**Fatty acids in gemcitabine-resistant versus parental human MiaPaCa2 pancreatic cancer cells**

MiaPaCa2 pancreatic cancer cells were made resistant to gemcitabine by about twelve weeks of exposure to escalating doses of the drug. They were compared with the parental line, and both were given a non-targeting control siRNA. Total cellular fatty acids were measured after lipid hydrolysis.

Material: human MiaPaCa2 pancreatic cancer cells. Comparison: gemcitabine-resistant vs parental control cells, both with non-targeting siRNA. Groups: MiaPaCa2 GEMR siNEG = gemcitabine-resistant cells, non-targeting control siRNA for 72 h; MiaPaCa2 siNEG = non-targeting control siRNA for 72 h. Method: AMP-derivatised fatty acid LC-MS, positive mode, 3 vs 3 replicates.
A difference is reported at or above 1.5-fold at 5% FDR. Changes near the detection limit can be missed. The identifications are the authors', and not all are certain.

Of 24 compounds compared, 2 were higher and 3 lower in “MiaPaCa2 GEMR siNEG” than in “MiaPaCa2 siNEG”.

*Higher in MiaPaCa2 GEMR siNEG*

| Metabolite | Fold |
| --- | --- |
| 20:0-AMP | 3.7-fold |
| 18:0-AMP | 1.9-fold |

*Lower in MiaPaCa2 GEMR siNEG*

| Molecule | Fold |
| --- | --- |
| 14:0-AMP | 2.5-fold |
| 16:1-AMP | 1.8-fold |
| 20:5-AMP | 1.7-fold |

Arachidic (20:0) and stearic (18:0) acids are higher in the resistant cells, while myristic (14:0), 16:1 and eicosapentaenoic (20:5) acids are lower; the higher 18:0 with lower 16:1 resembles reduced Δ9 desaturation. The resistant cells are a single population derived by long selection, so some differences may reflect drift during derivation and not resistance itself.